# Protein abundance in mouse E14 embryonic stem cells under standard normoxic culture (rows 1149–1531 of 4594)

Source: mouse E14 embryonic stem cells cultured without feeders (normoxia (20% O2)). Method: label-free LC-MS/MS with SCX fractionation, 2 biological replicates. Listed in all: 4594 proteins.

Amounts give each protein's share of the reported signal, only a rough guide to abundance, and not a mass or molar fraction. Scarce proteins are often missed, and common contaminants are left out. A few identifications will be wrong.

{"rank": 1149, "gene_name": "Hadhb", "abundance (ppm)": 93}
{"rank": 1150, "gene_name": "Mtdh", "abundance (ppm)": 93}
{"rank": 1151, "gene_name": "Jpt1", "abundance (ppm)": 93}
{"rank": 1152, "gene_name": "Picalm", "abundance (ppm)": 93}
{"rank": 1153, "gene_name": "Pfdn4", "abundance (ppm)": 93}
{"rank": 1154, "gene_name": "Pdcl3", "abundance (ppm)": 93}
{"rank": 1155, "gene_name": "Suclg2", "abundance (ppm)": 93}
{"rank": 1156, "gene_name": "Ddx51", "abundance (ppm)": 92}
{"rank": 1157, "gene_name": "Akap1", "abundance (ppm)": 92}
{"rank": 1158, "gene_name": "Dpf2", "abundance (ppm)": 92}
{"rank": 1159, "gene_name": "Csnk2a2", "abundance (ppm)": 92}
{"rank": 1160, "gene_name": "Cmpk1", "abundance (ppm)": 92}
{"rank": 1161, "gene_name": "Rab5c", "abundance (ppm)": 92}
{"rank": 1162, "gene_name": "Jarid2", "abundance (ppm)": 92}
{"rank": 1163, "gene_name": "Emc8", "abundance (ppm)": 92}
{"rank": 1164, "gene_name": "Arl3", "abundance (ppm)": 92}
{"rank": 1165, "gene_name": "Bcat2", "abundance (ppm)": 91}
{"rank": 1166, "gene_name": "Gatad2b", "abundance (ppm)": 91}
{"rank": 1167, "gene_name": "Exosc3", "abundance (ppm)": 91}
{"rank": 1168, "gene_name": "Snrnp70", "abundance (ppm)": 91}
{"rank": 1169, "gene_name": "Pola1", "abundance (ppm)": 91}
{"rank": 1170, "gene_name": "Zfr", "abundance (ppm)": 91}
{"rank": 1171, "gene_name": "Gtf2e2", "abundance (ppm)": 91}
{"rank": 1172, "gene_name": "Bysl", "abundance (ppm)": 91}
{"rank": 1173, "gene_name": "Rrp15", "abundance (ppm)": 90}
{"rank": 1174, "gene_name": "Dctn1", "abundance (ppm)": 90}
{"rank": 1175, "gene_name": "Paf1", "abundance (ppm)": 90}
{"rank": 1176, "gene_name": "Dnajb6", "abundance (ppm)": 90}
{"rank": 1177, "gene_name": "Aldh7a1", "abundance (ppm)": 90}
{"rank": 1178, "gene_name": "Anxa11", "abundance (ppm)": 90}
{"rank": 1179, "gene_name": "Kdm1a", "abundance (ppm)": 90}
{"rank": 1180, "gene_name": "Prpf31", "abundance (ppm)": 90}
{"rank": 1181, "gene_name": "Uchl1", "abundance (ppm)": 90}
{"rank": 1182, "gene_name": "Ppp1r8", "abundance (ppm)": 90}
{"rank": 1183, "gene_name": "Dynlrb1", "abundance (ppm)": 89}
{"rank": 1184, "gene_name": "Larp7", "abundance (ppm)": 89}
{"rank": 1185, "gene_name": "Polr2c", "abundance (ppm)": 89}
{"rank": 1186, "gene_name": "Nsd1", "abundance (ppm)": 89}
{"rank": 1187, "gene_name": "Dus3l", "abundance (ppm)": 89}
{"rank": 1188, "gene_name": "Rab18", "abundance (ppm)": 89}
{"rank": 1189, "gene_name": "Idh3g", "abundance (ppm)": 89}
{"rank": 1190, "gene_name": "Txn2", "abundance (ppm)": 89}
{"rank": 1191, "gene_name": "Polr2h", "abundance (ppm)": 89}
{"rank": 1192, "gene_name": "Chchd2", "abundance (ppm)": 89}
{"rank": 1193, "gene_name": "Gps1", "abundance (ppm)": 88}
{"rank": 1194, "gene_name": "Chd1", "abundance (ppm)": 88}
{"rank": 1195, "gene_name": "Rfc2", "abundance (ppm)": 88}
{"rank": 1196, "gene_name": "Nmd3", "abundance (ppm)": 88}
{"rank": 1197, "gene_name": "Rbm27", "abundance (ppm)": 88}
{"rank": 1198, "gene_name": "Dpy30", "abundance (ppm)": 88}
{"rank": 1199, "gene_name": "Usp39", "abundance (ppm)": 87}
{"rank": 1200, "gene_name": "Uba3", "abundance (ppm)": 87}
{"rank": 1201, "gene_name": "Mycbp", "abundance (ppm)": 87}
{"rank": 1202, "gene_name": "Znf207", "abundance (ppm)": 87}
{"rank": 1203, "gene_name": "Nup133", "abundance (ppm)": 87}
{"rank": 1204, "gene_name": "Pmm1", "abundance (ppm)": 87}
{"rank": 1205, "gene_name": "Hmmr", "abundance (ppm)": 87}
{"rank": 1206, "gene_name": "Xpo5", "abundance (ppm)": 86}
{"rank": 1207, "gene_name": "Hmbs", "abundance (ppm)": 86}
{"rank": 1208, "gene_name": "Pafah1b1", "abundance (ppm)": 86}
{"rank": 1209, "gene_name": "Prmt5", "abundance (ppm)": 86}
{"rank": 1210, "gene_name": "Ythdf3", "abundance (ppm)": 86}
{"rank": 1211, "gene_name": "Sec31a", "abundance (ppm)": 86}
{"rank": 1212, "gene_name": "Ndufb10", "abundance (ppm)": 86}
{"rank": 1213, "gene_name": "Cul3", "abundance (ppm)": 86}
{"rank": 1214, "gene_name": "Cul1", "abundance (ppm)": 86}
{"rank": 1215, "gene_name": "Gtf2e1", "abundance (ppm)": 86}
{"rank": 1216, "gene_name": "Myl12b/Myl9", "abundance (ppm)": 85}
{"rank": 1217, "gene_name": "Pacsin2", "abundance (ppm)": 85}
{"rank": 1218, "gene_name": "Ddx56", "abundance (ppm)": 85}
{"rank": 1219, "gene_name": "Jade1", "abundance (ppm)": 85}
{"rank": 1220, "gene_name": "Stk24", "abundance (ppm)": 85}
{"rank": 1221, "gene_name": "Bzw2", "abundance (ppm)": 85}
{"rank": 1222, "gene_name": "Xab2", "abundance (ppm)": 85}
{"rank": 1223, "gene_name": "Suz12", "abundance (ppm)": 85}
{"rank": 1224, "gene_name": "Nup155", "abundance (ppm)": 85}
{"rank": 1225, "gene_name": "Lsm3", "abundance (ppm)": 84}
{"rank": 1226, "gene_name": "Zc3hc1", "abundance (ppm)": 84}
{"rank": 1227, "gene_name": "Wdr75", "abundance (ppm)": 84}
{"rank": 1228, "gene_name": "Ppp4r3a", "abundance (ppm)": 84}
{"rank": 1229, "gene_name": "Sec23b", "abundance (ppm)": 84}
{"rank": 1230, "gene_name": "Smarce1", "abundance (ppm)": 84}
{"rank": 1231, "gene_name": "Degs1", "abundance (ppm)": 84}
{"rank": 1232, "gene_name": "Uso1", "abundance (ppm)": 83}
{"rank": 1233, "gene_name": "Pak1ip1", "abundance (ppm)": 83}
{"rank": 1234, "gene_name": "Emb", "abundance (ppm)": 83}
{"rank": 1235, "gene_name": "Cttn", "abundance (ppm)": 83}
{"rank": 1236, "gene_name": "Acaca", "abundance (ppm)": 83}
{"rank": 1237, "gene_name": "Esrrb", "abundance (ppm)": 83}
{"rank": 1238, "gene_name": "Rab1b", "abundance (ppm)": 83}
{"rank": 1239, "gene_name": "Cbr3", "abundance (ppm)": 83}
{"rank": 1240, "gene_name": "Itga6", "abundance (ppm)": 83}
{"rank": 1241, "gene_name": "Ppp1r2", "abundance (ppm)": 82}
{"rank": 1242, "gene_name": "Tubb6", "abundance (ppm)": 82}
{"rank": 1243, "gene_name": "Cpsf3", "abundance (ppm)": 82}
{"rank": 1244, "gene_name": "Polr1d", "abundance (ppm)": 82}
{"rank": 1245, "gene_name": "Rac1/Rac2/Rac3", "abundance (ppm)": 82}
{"rank": 1246, "gene_name": "Ythdf1", "abundance (ppm)": 82}
{"rank": 1247, "gene_name": "Sart3", "abundance (ppm)": 82}
{"rank": 1248, "gene_name": "Rab14", "abundance (ppm)": 82}
{"rank": 1249, "gene_name": "Bag6", "abundance (ppm)": 81}
{"rank": 1250, "gene_name": "Adprh", "abundance (ppm)": 81}
{"rank": 1251, "gene_name": "Thrap3", "abundance (ppm)": 81}
{"rank": 1252, "gene_name": "Acp6", "abundance (ppm)": 81}
{"rank": 1253, "gene_name": "Dlst", "abundance (ppm)": 81}
{"rank": 1254, "gene_name": "Prpsap2", "abundance (ppm)": 81}
{"rank": 1255, "gene_name": "Qki", "abundance (ppm)": 81}
{"rank": 1256, "gene_name": "Cd2ap", "abundance (ppm)": 80}
{"rank": 1257, "gene_name": "Clpx", "abundance (ppm)": 80}
{"rank": 1258, "gene_name": "Vrk1", "abundance (ppm)": 80}
{"rank": 1259, "gene_name": "Fxr2", "abundance (ppm)": 80}
{"rank": 1260, "gene_name": "Eif1ax", "abundance (ppm)": 80}
{"rank": 1261, "gene_name": "Eif2d", "abundance (ppm)": 79}
{"rank": 1262, "gene_name": "Cope", "abundance (ppm)": 79}
{"rank": 1263, "gene_name": "Lsg1", "abundance (ppm)": 79}
{"rank": 1264, "gene_name": "Tp53bp1", "abundance (ppm)": 79}
{"rank": 1265, "gene_name": "Psph", "abundance (ppm)": 79}
{"rank": 1266, "gene_name": "Ktn1", "abundance (ppm)": 79}
{"rank": 1267, "gene_name": "Dbnl", "abundance (ppm)": 79}
{"rank": 1268, "gene_name": "Xpot", "abundance (ppm)": 79}
{"rank": 1269, "gene_name": "Nup107", "abundance (ppm)": 79}
{"rank": 1270, "gene_name": "Hnrnpul1", "abundance (ppm)": 79}
{"rank": 1271, "gene_name": "Rbm34", "abundance (ppm)": 79}
{"rank": 1272, "gene_name": "Znf462", "abundance (ppm)": 78}
{"rank": 1273, "gene_name": "Mbd3", "abundance (ppm)": 78}
{"rank": 1274, "gene_name": "Cdca8", "abundance (ppm)": 78}
{"rank": 1275, "gene_name": "Incenp", "abundance (ppm)": 78}
{"rank": 1276, "gene_name": "Brd4", "abundance (ppm)": 78}
{"rank": 1277, "gene_name": "Tpm4", "abundance (ppm)": 78}
{"rank": 1278, "gene_name": "Gnpda1", "abundance (ppm)": 78}
{"rank": 1279, "gene_name": "Q9D937", "abundance (ppm)": 78}
{"rank": 1280, "gene_name": "Rcl1", "abundance (ppm)": 78}
{"rank": 1281, "gene_name": "Lmnb2", "abundance (ppm)": 77}
{"rank": 1282, "gene_name": "Pcmt1", "abundance (ppm)": 77}
{"rank": 1283, "gene_name": "Pus7", "abundance (ppm)": 77}
{"rank": 1284, "gene_name": "Kif20b", "abundance (ppm)": 77}
{"rank": 1285, "gene_name": "Cdk9", "abundance (ppm)": 77}
{"rank": 1286, "gene_name": "Echs1", "abundance (ppm)": 77}
{"rank": 1287, "gene_name": "Srp68", "abundance (ppm)": 77}
{"rank": 1288, "gene_name": "Grwd1", "abundance (ppm)": 77}
{"rank": 1289, "gene_name": "Naa25", "abundance (ppm)": 76}
{"rank": 1290, "gene_name": "Utp6", "abundance (ppm)": 76}
{"rank": 1291, "gene_name": "Rab2a/Rab2b", "abundance (ppm)": 76}
{"rank": 1292, "gene_name": "Tbcb", "abundance (ppm)": 76}
{"rank": 1293, "gene_name": "Cmss1", "abundance (ppm)": 76}
{"rank": 1294, "gene_name": "Uggt1", "abundance (ppm)": 76}
{"rank": 1295, "gene_name": "Fkbp8", "abundance (ppm)": 76}
{"rank": 1296, "gene_name": "Bcam", "abundance (ppm)": 76}
{"rank": 1297, "gene_name": "Snrpb2", "abundance (ppm)": 76}
{"rank": 1298, "gene_name": "Cops6", "abundance (ppm)": 76}
{"rank": 1299, "gene_name": "Dpysl3", "abundance (ppm)": 76}
{"rank": 1300, "gene_name": "Uqcrfs1", "abundance (ppm)": 75}
{"rank": 1301, "gene_name": "Fam136a", "abundance (ppm)": 75}
{"rank": 1302, "gene_name": "Srsf10", "abundance (ppm)": 75}
{"rank": 1303, "gene_name": "Ssbp1", "abundance (ppm)": 75}
{"rank": 1304, "gene_name": "Pdhx", "abundance (ppm)": 75}
{"rank": 1305, "gene_name": "Spag7", "abundance (ppm)": 75}
{"rank": 1306, "gene_name": "Cdc73", "abundance (ppm)": 75}
{"rank": 1307, "gene_name": "Trim33", "abundance (ppm)": 74}
{"rank": 1308, "gene_name": "Atrx", "abundance (ppm)": 74}
{"rank": 1309, "gene_name": "Samhd1", "abundance (ppm)": 74}
{"rank": 1310, "gene_name": "Arpc1b", "abundance (ppm)": 74}
{"rank": 1311, "gene_name": "Nme1", "abundance (ppm)": 74}
{"rank": 1312, "gene_name": "Ankhd1", "abundance (ppm)": 74}
{"rank": 1313, "gene_name": "Lsm12", "abundance (ppm)": 74}
{"rank": 1314, "gene_name": "Clpp", "abundance (ppm)": 74}
{"rank": 1315, "gene_name": "Ubqln1", "abundance (ppm)": 74}
{"rank": 1316, "gene_name": "Ddi2", "abundance (ppm)": 73}
{"rank": 1317, "gene_name": "Cul5", "abundance (ppm)": 73}
{"rank": 1318, "gene_name": "Psmb7", "abundance (ppm)": 73}
{"rank": 1319, "gene_name": "Ddx47", "abundance (ppm)": 73}
{"rank": 1320, "gene_name": "Tbc1d15", "abundance (ppm)": 73}
{"rank": 1321, "gene_name": "Mga", "abundance (ppm)": 73}
{"rank": 1322, "gene_name": "Tasor2", "abundance (ppm)": 73}
{"rank": 1323, "gene_name": "Pbdc1", "abundance (ppm)": 73}
{"rank": 1324, "gene_name": "Cdk12", "abundance (ppm)": 73}
{"rank": 1325, "gene_name": "Sec22b", "abundance (ppm)": 73}
{"rank": 1326, "gene_name": "Kif20a", "abundance (ppm)": 73}
{"rank": 1327, "gene_name": "Rsl24d1", "abundance (ppm)": 73}
{"rank": 1328, "gene_name": "Gigyf2", "abundance (ppm)": 73}
{"rank": 1329, "gene_name": "Racgap1", "abundance (ppm)": 73}
{"rank": 1330, "gene_name": "Cnn2", "abundance (ppm)": 72}
{"rank": 1331, "gene_name": "Cstf2", "abundance (ppm)": 72}
{"rank": 1332, "gene_name": "Atad3a", "abundance (ppm)": 72}
{"rank": 1333, "gene_name": "Sec24c", "abundance (ppm)": 72}
{"rank": 1334, "gene_name": "Tomm5", "abundance (ppm)": 72}
{"rank": 1335, "gene_name": "Plk1", "abundance (ppm)": 72}
{"rank": 1336, "gene_name": "Mta3", "abundance (ppm)": 72}
{"rank": 1337, "gene_name": "Epb41l2", "abundance (ppm)": 72}
{"rank": 1338, "gene_name": "Morf4l1", "abundance (ppm)": 72}
{"rank": 1339, "gene_name": "Esd", "abundance (ppm)": 72}
{"rank": 1340, "gene_name": "Arpc5", "abundance (ppm)": 71}
{"rank": 1341, "gene_name": "Coa7", "abundance (ppm)": 71}
{"rank": 1342, "gene_name": "Ap2m1", "abundance (ppm)": 71}
{"rank": 1343, "gene_name": "Prdx3", "abundance (ppm)": 71}
{"rank": 1344, "gene_name": "Ttll12", "abundance (ppm)": 71}
{"rank": 1345, "gene_name": "Map2k1", "abundance (ppm)": 71}
{"rank": 1346, "gene_name": "Srp14", "abundance (ppm)": 71}
{"rank": 1347, "gene_name": "Actr1b", "abundance (ppm)": 71}
{"rank": 1348, "gene_name": "Nploc4", "abundance (ppm)": 71}
{"rank": 1349, "gene_name": "Wbp11", "abundance (ppm)": 70}
{"rank": 1350, "gene_name": "Enoph1", "abundance (ppm)": 70}
{"rank": 1351, "gene_name": "Hnrnph2", "abundance (ppm)": 70}
{"rank": 1352, "gene_name": "Stub1", "abundance (ppm)": 70}
{"rank": 1353, "gene_name": "Rpf2", "abundance (ppm)": 70}
{"rank": 1354, "gene_name": "Gclm", "abundance (ppm)": 70}
{"rank": 1355, "gene_name": "Eif2b5", "abundance (ppm)": 70}
{"rank": 1356, "gene_name": "Tbca", "abundance (ppm)": 70}
{"rank": 1357, "gene_name": "Emg1", "abundance (ppm)": 70}
{"rank": 1358, "gene_name": "Mrpl13", "abundance (ppm)": 70}
{"rank": 1359, "gene_name": "Dync1i2", "abundance (ppm)": 70}
{"rank": 1360, "gene_name": "Lrrc40", "abundance (ppm)": 69}
{"rank": 1361, "gene_name": "Plrg1", "abundance (ppm)": 69}
{"rank": 1362, "gene_name": "Fip1l1", "abundance (ppm)": 69}
{"rank": 1363, "gene_name": "Septin1", "abundance (ppm)": 69}
{"rank": 1364, "gene_name": "Spc25", "abundance (ppm)": 69}
{"rank": 1365, "gene_name": "Lig3", "abundance (ppm)": 69}
{"rank": 1366, "gene_name": "Ndufa8", "abundance (ppm)": 68}
{"rank": 1367, "gene_name": "Denr", "abundance (ppm)": 68}
{"rank": 1368, "gene_name": "Scaf4", "abundance (ppm)": 68}
{"rank": 1369, "gene_name": "Dnajc21", "abundance (ppm)": 68}
{"rank": 1370, "gene_name": "Nubp2", "abundance (ppm)": 68}
{"rank": 1371, "gene_name": "Nfu1", "abundance (ppm)": 68}
{"rank": 1372, "gene_name": "Eif2b2", "abundance (ppm)": 68}
{"rank": 1373, "gene_name": "Cisd1", "abundance (ppm)": 68}
{"rank": 1374, "gene_name": "Mrps17", "abundance (ppm)": 68}
{"rank": 1375, "gene_name": "Tyms", "abundance (ppm)": 68}
{"rank": 1376, "gene_name": "Ppa2", "abundance (ppm)": 68}
{"rank": 1377, "gene_name": "Dnajc11", "abundance (ppm)": 67}
{"rank": 1378, "gene_name": "Nup88", "abundance (ppm)": 67}
{"rank": 1379, "gene_name": "Lman1", "abundance (ppm)": 67}
{"rank": 1380, "gene_name": "Nipsnap1", "abundance (ppm)": 67}
{"rank": 1381, "gene_name": "Urb1", "abundance (ppm)": 67}
{"rank": 1382, "gene_name": "Ssr1", "abundance (ppm)": 67}
{"rank": 1383, "gene_name": "Oat", "abundance (ppm)": 67}
{"rank": 1384, "gene_name": "Ckap4", "abundance (ppm)": 67}
{"rank": 1385, "gene_name": "Amt", "abundance (ppm)": 66}
{"rank": 1386, "gene_name": "Cyc1", "abundance (ppm)": 66}
{"rank": 1387, "gene_name": "Vapb", "abundance (ppm)": 66}
{"rank": 1388, "gene_name": "Letm1", "abundance (ppm)": 66}
{"rank": 1389, "gene_name": "Impact", "abundance (ppm)": 66}
{"rank": 1390, "gene_name": "Anxa7", "abundance (ppm)": 66}
{"rank": 1391, "gene_name": "Aatf", "abundance (ppm)": 66}
{"rank": 1392, "gene_name": "Scfd1", "abundance (ppm)": 66}
{"rank": 1393, "gene_name": "Ssu72", "abundance (ppm)": 66}
{"rank": 1394, "gene_name": "Ube2o", "abundance (ppm)": 66}
{"rank": 1395, "gene_name": "Timm44", "abundance (ppm)": 66}
{"rank": 1396, "gene_name": "Psme1", "abundance (ppm)": 65}
{"rank": 1397, "gene_name": "Trim24", "abundance (ppm)": 65}
{"rank": 1398, "gene_name": "Sec31b", "abundance (ppm)": 65}
{"rank": 1399, "gene_name": "Nomo1", "abundance (ppm)": 65}
{"rank": 1400, "gene_name": "Tacc3", "abundance (ppm)": 65}
{"rank": 1401, "gene_name": "Sbno1", "abundance (ppm)": 65}
{"rank": 1402, "gene_name": "Clint1", "abundance (ppm)": 65}
{"rank": 1403, "gene_name": "Cnot3", "abundance (ppm)": 65}
{"rank": 1404, "gene_name": "Adi1", "abundance (ppm)": 65}
{"rank": 1405, "gene_name": "Ncaph", "abundance (ppm)": 65}
{"rank": 1406, "gene_name": "Nol10", "abundance (ppm)": 65}
{"rank": 1407, "gene_name": "Yme1l1", "abundance (ppm)": 65}
{"rank": 1408, "gene_name": "Heatr3", "abundance (ppm)": 65}
{"rank": 1409, "gene_name": "Bpnt1", "abundance (ppm)": 65}
{"rank": 1410, "gene_name": "Rpn2", "abundance (ppm)": 65}
{"rank": 1411, "gene_name": "Tfg", "abundance (ppm)": 65}
{"rank": 1412, "gene_name": "Afdn", "abundance (ppm)": 65}
{"rank": 1413, "gene_name": "Oga", "abundance (ppm)": 65}
{"rank": 1414, "gene_name": "Ube4b", "abundance (ppm)": 64}
{"rank": 1415, "gene_name": "Cul2", "abundance (ppm)": 64}
{"rank": 1416, "gene_name": "Pgrmc1", "abundance (ppm)": 64}
{"rank": 1417, "gene_name": "Sirt1", "abundance (ppm)": 64}
{"rank": 1418, "gene_name": "Mtch2", "abundance (ppm)": 64}
{"rank": 1419, "gene_name": "Kif23", "abundance (ppm)": 64}
{"rank": 1420, "gene_name": "Mrps23", "abundance (ppm)": 64}
{"rank": 1421, "gene_name": "Acads", "abundance (ppm)": 64}
{"rank": 1422, "gene_name": "Ddost", "abundance (ppm)": 64}
{"rank": 1423, "gene_name": "Ppp6r3", "abundance (ppm)": 64}
{"rank": 1424, "gene_name": "Gga2", "abundance (ppm)": 64}
{"rank": 1425, "gene_name": "Nop16", "abundance (ppm)": 64}
{"rank": 1426, "gene_name": "Rrp9", "abundance (ppm)": 64}
{"rank": 1427, "gene_name": "Gnai2", "abundance (ppm)": 63}
{"rank": 1428, "gene_name": "Thoc3", "abundance (ppm)": 63}
{"rank": 1429, "gene_name": "Trip13", "abundance (ppm)": 63}
{"rank": 1430, "gene_name": "Mrpl11", "abundance (ppm)": 63}
{"rank": 1431, "gene_name": "Prdx5", "abundance (ppm)": 63}
{"rank": 1432, "gene_name": "Otub1", "abundance (ppm)": 63}
{"rank": 1433, "gene_name": "Smap", "abundance (ppm)": 63}
{"rank": 1434, "gene_name": "Aip", "abundance (ppm)": 63}
{"rank": 1435, "gene_name": "Nisch", "abundance (ppm)": 63}
{"rank": 1436, "gene_name": "Tigar", "abundance (ppm)": 63}
{"rank": 1437, "gene_name": "Mrps9", "abundance (ppm)": 63}
{"rank": 1438, "gene_name": "Cdc34", "abundance (ppm)": 63}
{"rank": 1439, "gene_name": "Grb2", "abundance (ppm)": 63}
{"rank": 1440, "gene_name": "Pno1", "abundance (ppm)": 63}
{"rank": 1441, "gene_name": "Nol6", "abundance (ppm)": 62}
{"rank": 1442, "gene_name": "Mrps7", "abundance (ppm)": 62}
{"rank": 1443, "gene_name": "Dnajc13", "abundance (ppm)": 62}
{"rank": 1444, "gene_name": "Eras", "abundance (ppm)": 62}
{"rank": 1445, "gene_name": "Dcaf13", "abundance (ppm)": 62}
{"rank": 1446, "gene_name": "Abracl", "abundance (ppm)": 62}
{"rank": 1447, "gene_name": "Far1", "abundance (ppm)": 62}
{"rank": 1448, "gene_name": "Senp3", "abundance (ppm)": 62}
{"rank": 1449, "gene_name": "Dnmt3a", "abundance (ppm)": 62}
{"rank": 1450, "gene_name": "Wdr74", "abundance (ppm)": 62}
{"rank": 1451, "gene_name": "Opa1", "abundance (ppm)": 61}
{"rank": 1452, "gene_name": "Rab6a/Rab6b", "abundance (ppm)": 61}
{"rank": 1453, "gene_name": "Nae1", "abundance (ppm)": 61}
{"rank": 1454, "gene_name": "Mmut", "abundance (ppm)": 61}
{"rank": 1455, "gene_name": "Kpna3", "abundance (ppm)": 61}
{"rank": 1456, "gene_name": "Morf4l2", "abundance (ppm)": 61}
{"rank": 1457, "gene_name": "Impa1", "abundance (ppm)": 61}
{"rank": 1458, "gene_name": "Ubxn7", "abundance (ppm)": 61}
{"rank": 1459, "gene_name": "Nmral1", "abundance (ppm)": 61}
{"rank": 1460, "gene_name": "Prune1", "abundance (ppm)": 60}
{"rank": 1461, "gene_name": "Ppme1", "abundance (ppm)": 60}
{"rank": 1462, "gene_name": "Nsa2", "abundance (ppm)": 60}
{"rank": 1463, "gene_name": "Llph", "abundance (ppm)": 60}
{"rank": 1464, "gene_name": "Arpc1a", "abundance (ppm)": 60}
{"rank": 1465, "gene_name": "Luc7l", "abundance (ppm)": 60}
{"rank": 1466, "gene_name": "Lypla1", "abundance (ppm)": 60}
{"rank": 1467, "gene_name": "Cggbp1", "abundance (ppm)": 60}
{"rank": 1468, "gene_name": "Ap3b1", "abundance (ppm)": 60}
{"rank": 1469, "gene_name": "Cwc27", "abundance (ppm)": 60}
{"rank": 1470, "gene_name": "Qrich1", "abundance (ppm)": 60}
{"rank": 1471, "gene_name": "Casp3", "abundance (ppm)": 59}
{"rank": 1472, "gene_name": "Eps15l1", "abundance (ppm)": 59}
{"rank": 1473, "gene_name": "Psmd9", "abundance (ppm)": 59}
{"rank": 1474, "gene_name": "Ptk7", "abundance (ppm)": 59}
{"rank": 1475, "gene_name": "Arpc2", "abundance (ppm)": 59}
{"rank": 1476, "gene_name": "Ppig", "abundance (ppm)": 59}
{"rank": 1477, "gene_name": "Rpe", "abundance (ppm)": 59}
{"rank": 1478, "gene_name": "Pwp1", "abundance (ppm)": 59}
{"rank": 1479, "gene_name": "Nudcd1", "abundance (ppm)": 59}
{"rank": 1480, "gene_name": "Ndufab1", "abundance (ppm)": 59}
{"rank": 1481, "gene_name": "Atp13a1", "abundance (ppm)": 59}
{"rank": 1482, "gene_name": "Chtop", "abundance (ppm)": 59}
{"rank": 1483, "gene_name": "Noc2l", "abundance (ppm)": 59}
{"rank": 1484, "gene_name": "Dhx36", "abundance (ppm)": 59}
{"rank": 1485, "gene_name": "Hadh", "abundance (ppm)": 59}
{"rank": 1486, "gene_name": "Rab5a", "abundance (ppm)": 59}
{"rank": 1487, "gene_name": "Cox7a2", "abundance (ppm)": 59}
{"rank": 1488, "gene_name": "Dctpp1", "abundance (ppm)": 59}
{"rank": 1489, "gene_name": "Sympk", "abundance (ppm)": 59}
{"rank": 1490, "gene_name": "Orc3", "abundance (ppm)": 59}
{"rank": 1491, "gene_name": "Usp48", "abundance (ppm)": 59}
{"rank": 1492, "gene_name": "Dido1", "abundance (ppm)": 59}
{"rank": 1493, "gene_name": "Trmt2a", "abundance (ppm)": 59}
{"rank": 1494, "gene_name": "Cenpv", "abundance (ppm)": 58}
{"rank": 1495, "gene_name": "Rbm12", "abundance (ppm)": 58}
{"rank": 1496, "gene_name": "Atp1b1", "abundance (ppm)": 58}
{"rank": 1497, "gene_name": "Sumo1", "abundance (ppm)": 58}
{"rank": 1498, "gene_name": "Ttk", "abundance (ppm)": 58}
{"rank": 1499, "gene_name": "Rrm2", "abundance (ppm)": 58}
{"rank": 1500, "gene_name": "Snx3", "abundance (ppm)": 58}
{"rank": 1501, "gene_name": "Ltn1", "abundance (ppm)": 58}
{"rank": 1502, "gene_name": "Eif4e2", "abundance (ppm)": 58}
{"rank": 1503, "gene_name": "Znf281", "abundance (ppm)": 58}
{"rank": 1504, "gene_name": "Dhx8", "abundance (ppm)": 58}
{"rank": 1505, "gene_name": "Mettl16", "abundance (ppm)": 58}
{"rank": 1506, "gene_name": "Prim1", "abundance (ppm)": 58}
{"rank": 1507, "gene_name": "Jmjd6", "abundance (ppm)": 58}
{"rank": 1508, "gene_name": "Rbpms", "abundance (ppm)": 58}
{"rank": 1509, "gene_name": "Gemin5", "abundance (ppm)": 58}
{"rank": 1510, "gene_name": "Acy1", "abundance (ppm)": 57}
{"rank": 1511, "gene_name": "Papola", "abundance (ppm)": 57}
{"rank": 1512, "gene_name": "Ccna2", "abundance (ppm)": 57}
{"rank": 1513, "gene_name": "Wapl", "abundance (ppm)": 57}
{"rank": 1514, "gene_name": "Atf7ip", "abundance (ppm)": 57}
{"rank": 1515, "gene_name": "Npm3", "abundance (ppm)": 57}
{"rank": 1516, "gene_name": "Parn", "abundance (ppm)": 57}
{"rank": 1517, "gene_name": "Hypk", "abundance (ppm)": 57}
{"rank": 1518, "gene_name": "Rbm7", "abundance (ppm)": 57}
{"rank": 1519, "gene_name": "Pdcd2", "abundance (ppm)": 57}
{"rank": 1520, "gene_name": "Atp6v1c1", "abundance (ppm)": 57}
{"rank": 1521, "gene_name": "Timm9", "abundance (ppm)": 57}
{"rank": 1522, "gene_name": "RtcA", "abundance (ppm)": 57}
{"rank": 1523, "gene_name": "Prrc2a", "abundance (ppm)": 57}
{"rank": 1524, "gene_name": "Knop1", "abundance (ppm)": 57}
{"rank": 1525, "gene_name": "Pdlim7", "abundance (ppm)": 57}
{"rank": 1526, "gene_name": "Ppp1cc", "abundance (ppm)": 56}
{"rank": 1527, "gene_name": "Mrpl15", "abundance (ppm)": 56}
{"rank": 1528, "gene_name": "Pelp1", "abundance (ppm)": 56}
{"rank": 1529, "gene_name": "Leo1", "abundance (ppm)": 56}
{"rank": 1530, "gene_name": "Nln", "abundance (ppm)": 56}
{"rank": 1531, "gene_name": "Cyrib", "abundance (ppm)": 56}